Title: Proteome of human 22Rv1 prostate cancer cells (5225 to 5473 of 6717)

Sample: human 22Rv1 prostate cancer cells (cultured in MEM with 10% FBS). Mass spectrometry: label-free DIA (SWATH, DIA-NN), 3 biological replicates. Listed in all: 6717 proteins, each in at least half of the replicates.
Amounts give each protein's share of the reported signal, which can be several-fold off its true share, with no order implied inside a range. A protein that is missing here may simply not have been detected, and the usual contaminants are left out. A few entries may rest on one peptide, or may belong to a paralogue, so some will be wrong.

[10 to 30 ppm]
- AAR2, Protein AAR2 homolog
- ABCC5, ATP-binding cassette sub-family C member 5
- ACBD6, Acyl-CoA-binding domain-containing protein 6
- ACSL4, Long-chain-fatty-acid--CoA ligase 4
- ADAT3, Probable inactive tRNA-specific adenosine deaminase-like protein 3
- ADGRF1, Adhesion G-protein coupled receptor F1
- AGRN, Agrin
- AIG1, Androgen-induced gene 1 protein
- ANKMY2, Ankyrin repeat and MYND domain-containing protein 2
- ANKRD35, Ankyrin repeat domain-containing protein 35
- ANKRD40, Ankyrin repeat domain-containing protein 40
- ANO6, Anoctamin-6
- ANXA8, Annexin A8
- AP4B1, AP-4 complex subunit beta-1
- AP4M1, AP-4 complex subunit mu-1
- APPBP2, Amyloid protein-binding protein 2
- ARHGEF37, Rho guanine nucleotide exchange factor 37
- ARL10, ADP-ribosylation factor-like protein 10
- ARL5B, ADP-ribosylation factor-like protein 5B
- ARMCX3, Armadillo repeat-containing X-linked protein 3
- ARMH3, Armadillo-like helical domain-containing protein 3
- ASAP1, Arf-GAP with SH3 domain, ANK repeat and PH domain-containing protein 1
- ATAT1, Alpha-tubulin N-acetyltransferase 1
- B4GAT1, Beta-1,4-glucuronyltransferase 1
- BBX, HMG box transcription factor BBX
- BIRC2, Baculoviral IAP repeat-containing protein 2
- BNIP3L, BCL2/adenovirus E1B 19 kDa protein-interacting protein 3-like
- BOD1L1, Biorientation of chromosomes in cell division protein 1-like 1
- BPGM, Bisphosphoglycerate mutase
- BRD3, Bromodomain-containing protein 3
- BTG1, Protein BTG1
- C6orf120, UPF0669 protein C6orf120
- CADM4, Cell adhesion molecule 4
- CAMLG, Guided entry of tail-anchored proteins factor CAMLG
- CASP2, Caspase-2
- CCDC86, Coiled-coil domain-containing protein 86
- CD276, CD276 antigen
- CD44, CD44 antigen
- CDC42BPA, Serine/threonine-protein kinase MRCK alpha
- CDKN1A, Cyclin-dependent kinase inhibitor 1
- CENPC, Centromere protein C
- CEP131, Centrosomal protein of 131 kDa
- CEP41, Centrosomal protein of 41 kDa
- CHCHD1, Small ribosomal subunit protein mS37
- CHD2, Chromodomain-helicase-DNA-binding protein 2
- CHEK1, Serine/threonine-protein kinase Chk1
- CHMP4C, Charged multivesicular body protein 4c
- CIZ1, Cip1-interacting zinc finger protein
- CLK3, Dual specificity protein kinase CLK3
- CMTM6, CKLF-like MARVEL transmembrane domain-containing protein 6
- CNOT8, CCR4-NOT transcription complex subunit 8
- CNST, Consortin
- COMMD1, COMM domain-containing protein 1
- COX7B, Cytochrome c oxidase subunit 7B, mitochondrial
- CRCP, DNA-directed RNA polymerase III subunit RPC9
- CTU2, Cytoplasmic tRNA 2-thiolation protein 2
- CYB5R4, Cytochrome b5 reductase 4
- DCTN5, Dynactin subunit 5
- DDX10, Probable ATP-dependent RNA helicase DDX10
- DGAT1, Diacylglycerol O-acyltransferase 1
- DHX35, Probable ATP-dependent RNA helicase DHX35
- DHX37, Probable ATP-dependent RNA helicase DHX37
- DIAPH3, Protein diaphanous homolog 3
- DNAJC21, DnaJ homolog subfamily C member 21
- DPP8, Dipeptidyl peptidase 8
- DPYSL4, Dihydropyrimidinase-related protein 4
- DVL3, Segment polarity protein dishevelled homolog DVL-3
- DXO, Decapping and exoribonuclease protein
- ECHDC1, Ethylmalonyl-CoA decarboxylase
- EFR3A, Protein EFR3 homolog A
- ENGASE, Cytosolic endo-beta-N-acetylglucosaminidase
- ENPP5, Ectonucleotide pyrophosphatase/phosphodiesterase family member 5
- EPB41L5, Band 4.1-like protein 5
- EPHA3, Ephrin type-A receptor 3
- ERF, ETS domain-containing transcription factor ERF
- FAM76B, Protein FAM76B
- FBXL15, F-box/LRR-repeat protein 15
- FBXO42, F-box only protein 42
- FBXO6, F-box only protein 6
- FGF13, Fibroblast growth factor 13
- GALNS, N-acetylgalactosamine-6-sulfatase
- GALT, Galactose-1-phosphate uridylyltransferase
- GDPD1, Lysophospholipase D GDPD1
- GGT7, Glutathione hydrolase 7
- GNPTG, N-acetylglucosamine-1-phosphotransferase subunit gamma
- GOLGA1, Golgin subfamily A member 1
- GPN3, GPN-loop GTPase 3
- GPR107, Protein GPR107
- GTF2H1, General transcription factor IIH subunit 1
- HABP4, Intracellular hyaluronan-binding protein 4
- HAUS4, HAUS augmin-like complex subunit 4
- HAUS8, HAUS augmin-like complex subunit 8
- HDAC7, Histone deacetylase 7
- HECTD3, E3 ubiquitin-protein ligase HECTD3
- HELZ, Probable helicase with zinc finger domain
- HERC2, E3 ubiquitin-protein ligase HERC2
- HMGN2, Non-histone chromosomal protein HMG-17
- IFT172, Intraflagellar transport protein 172 homolog
- IKBKG, NF-kappa-B essential modulator
- INPP5F, Phosphatidylinositide phosphatase SAC2
- ITGA3, Integrin alpha-3
- ITPRID2, Protein ITPRID2
- KANK2, KN motif and ankyrin repeat domain-containing protein 2
- KBTBD4, Kelch repeat and BTB domain-containing protein 4
- KCTD5, BTB/POZ domain-containing protein KCTD5
- KIAA1191, Putative monooxygenase p33MONOX
- KIF1C, Kinesin-like protein KIF1C
- KIN, DNA/RNA-binding protein KIN17
- KLHDC4, Kelch domain-containing protein 4
- KLHL11, Kelch-like protein 11
- KLHL42, Kelch-like protein 42
- LAPTM4A, Lysosomal-associated transmembrane protein 4A
- LATS1, Serine/threonine-protein kinase LATS1
- LIN9, Protein lin-9 homolog
- LYRM1, LYR motif-containing protein 1
- LYRM2, LYR motif-containing protein 2
- MAGEA3/MAGEA12, Melanoma-associated antigen 3
- MAGEA6, Melanoma-associated antigen 6
- MAGI1, Membrane-associated guanylate kinase, WW and PDZ domain-containing protein 1
- MAP3K4, Mitogen-activated protein kinase kinase kinase 4
- MAP4K4, Mitogen-activated protein kinase kinase kinase kinase 4
- MAPK8, Mitogen-activated protein kinase 8
- MAPKAP1, Target of rapamycin complex 2 subunit MAPKAP1
- MARK3, MAP/microtubule affinity-regulating kinase 3
- MAU2, MAU2 chromatid cohesion factor homolog
- MEAK7, MTOR-associated protein MEAK7
- MED13, Mediator of RNA polymerase II transcription subunit 13
- MED30, Mediator of RNA polymerase II transcription subunit 30
- MED4, Mediator of RNA polymerase II transcription subunit 4
- METTL15, 12S rRNA N(4)-cytidine methyltransferase METTL15
- MGMT, Methylated-DNA--protein-cysteine methyltransferase
- MKLN1, Muskelin
- MKRN2, E3 ubiquitin-protein ligase makorin-2
- MME, Neprilysin
- MMS22L, Protein MMS22-like
- MPDZ, Multiple PDZ domain protein
- MRE11, Double-strand break repair protein MRE11
- MTARC2, Mitochondrial amidoxime reducing component 2
- MTFMT, Methionyl-tRNA formyltransferase, mitochondrial
- MTHFR, Methylenetetrahydrofolate reductase (NADPH)
- MTM1, Myotubularin
- MTRR, Methionine synthase reductase
- NADSYN1, Glutamine-dependent NAD(+) synthetase
- NAPB, Beta-soluble NSF attachment protein
- NBEA, Neurobeachin
- NDUFV3, NADH dehydrogenase [ubiquinone] flavoprotein 3, mitochondrial
- NFIA, Nuclear factor 1 A-type
- NFKBIB, NF-kappa-B inhibitor beta
- NFXL1, NF-X1-type zinc finger protein NFXL1
- NIFK, MKI67 FHA domain-interacting nucleolar phosphoprotein
- NOL12, Nucleolar protein 12
- NR3C1, Glucocorticoid receptor
- NSMCE1, Non-structural maintenance of chromosomes element 1 homolog
- NTAN1, Protein N-terminal asparagine amidohydrolase
- NUDT22, Uridine diphosphate glucose pyrophosphatase NUDT22
- NUDT4B, Diphosphoinositol polyphosphate phosphohydrolase NUDT4B
- NXT1, NTF2-related export protein 1
- P3H3, Prolyl 3-hydroxylase 3
- P4HTM, Transmembrane prolyl 4-hydroxylase
- PAK6, Serine/threonine-protein kinase PAK 6
- PARP10, Protein mono-ADP-ribosyltransferase PARP10
- PARP16, Protein mono-ADP-ribosyltransferase PARP16
- PARP2, Poly [ADP-ribose] polymerase 2
- PATZ1, POZ-, AT hook-, and zinc finger-containing protein 1
- PDCD2, Programmed cell death protein 2
- PDSS2, All trans-polyprenyl-diphosphate synthase PDSS2
- PERP, p53 apoptosis effector related to PMP-22
- PEX11G, Peroxisomal membrane protein 11C
- PEX12, Peroxisome assembly protein 12
- PFDN1, Prefoldin subunit 1
- PHACTR4, Phosphatase and actin regulator 4
- PIAS2, E3 SUMO-protein ligase PIAS2
- PIGW, Glucosaminyl-phosphatidylinositol-acyltransferase PIGW
- PLA2G4A, Cytosolic phospholipase A2
- PLEKHA7, Pleckstrin homology domain-containing family A member 7
- PLK1, Serine/threonine-protein kinase PLK1
- PLTP, Phospholipid transfer protein
- PLXNA1, Plexin-A1
- PNKD, Probable thioesterase PNKD
- POM121, Nuclear envelope pore membrane protein POM 121
- POMP, Proteasome maturation protein
- PPIP5K1, Inositol hexakisphosphate and diphosphoinositol-pentakisphosphate kinase 1
- PPM1E, Protein phosphatase 1E
- PRKCA, Protein kinase C alpha type
- PRKD2, Serine/threonine-protein kinase D2
- PRKRIP1, PRKR-interacting protein 1
- PRMT9, Protein arginine N-methyltransferase 9
- PTAR1, Protein prenyltransferase alpha subunit repeat-containing protein 1
- RAB27B, Ras-related protein Rab-27B
- RALB, Ras-related protein Ral-B
- RAPGEF6, Rap guanine nucleotide exchange factor 6
- RASAL2, Ras GTPase-activating protein nGAP
- RBM19, Probable RNA-binding protein 19
- RETREG2, Reticulophagy regulator 2
- RMND1, Required for meiotic nuclear division protein 1 homolog
- RTKN, Rhotekin
- SARAF, Store-operated calcium entry-associated regulatory factor
- SELENOO, Protein adenylyltransferase SelO, mitochondrial
- SELENOT, Thioredoxin reductase-like selenoprotein T
- SENP1, Sentrin-specific protease 1
- SEPTIN6, Septin-6
- SETMAR, Histone-lysine N-methyltransferase SETMAR
- SFT2D3, Vesicle transport protein SFT2C
- SIN3B, Paired amphipathic helix protein Sin3b
- SLC35A2, UDP-galactose translocator
- SLC38A7, Sodium-coupled neutral amino acid transporter 7
- SLC5A3, Sodium/myo-inositol cotransporter
- SNUPN, Snurportin-1
- SPAG1, Sperm-associated antigen 1
- SPG11, Spatacsin
- SPTY2D1, Protein SPT2 homolog
- STX18, Syntaxin-18
- SUCO, SUN domain-containing ossification factor
- SUMO3, Small ubiquitin-related modifier 3
- TACC1, Transforming acidic coiled-coil-containing protein 1
- TACC3, Transforming acidic coiled-coil-containing protein 3
- TANGO2, Transport and Golgi organization protein 2 homolog
- TDP1, Tyrosyl-DNA phosphodiesterase 1
- TGM2, Protein-glutamine gamma-glutamyltransferase 2
- TMEM126B, Complex I assembly factor TMEM126B, mitochondrial
- TMEM131, Transmembrane protein 131
- TMEM62, Transmembrane protein 62
- TPTE, Putative tyrosine-protein phosphatase TPTE
- TRMT2A, tRNA (uracil-5-)-methyltransferase homolog A
- TRPM4, Transient receptor potential cation channel subfamily M member 4
- TTC38, Tetratricopeptide repeat protein 38
- TTC39C, Tetratricopeptide repeat protein 39C
- TUBGCP5, Gamma-tubulin complex component 5
- TUFT1, Tuftelin
- TUSC1, Tumor suppressor candidate gene 1 protein
- UBR2, E3 ubiquitin-protein ligase UBR2
- UGT2B10, UDP-glucuronosyltransferase 2B10
- UHRF2, E3 ubiquitin-protein ligase UHRF2
- ULK3, Serine/threonine-protein kinase ULK3
- USP30, Ubiquitin carboxyl-terminal hydrolase 30
- UXT, Protein UXT
- VAV3, Guanine nucleotide exchange factor VAV3
- VHL, von Hippel-Lindau disease tumor suppressor
- VMA22, Vacuolar ATPase assembly protein VMA22
- VRK3, Serine/threonine-protein kinase VRK3
- WBP4, WW domain-binding protein 4
- WRAP53, Telomerase Cajal body protein 1
- ZCCHC4, rRNA N(6)-adenosine-methyltransferase ZCCHC4
- ZDHHC3, Palmitoyltransferase ZDHHC3
- ZNF143, Zinc finger protein 143
- ZNF148, Zinc finger protein 148
- ZNF593, Zinc finger protein 593
- ZNF595, Zinc finger protein 595
- ZWINT, Outer kinetochore KNL1 complex subunit ZWINT